Title: ran – GTP-binding nuclear protein Ran, Xenopus laevis

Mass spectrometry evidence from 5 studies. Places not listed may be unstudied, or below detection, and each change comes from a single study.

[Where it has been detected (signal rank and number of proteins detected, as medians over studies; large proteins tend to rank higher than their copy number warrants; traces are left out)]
  animal cap blastomeres | #120 of 740 (1 study)

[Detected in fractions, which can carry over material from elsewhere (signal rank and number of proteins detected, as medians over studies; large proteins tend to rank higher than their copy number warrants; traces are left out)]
  egg extract, chromatin | #95 of 1100 (3 studies, 66 to 180)
  egg extract, sucrose gradient fraction | #330 of 2000 (1 study)

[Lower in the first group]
  UV-C (2000 J/m2) treated vs untreated sperm chromatin, both in mock-depleted extract — chromatin-bound proteins from sperm chromatin incubated in Xenopus laevis egg extract — 1.9× (n=4)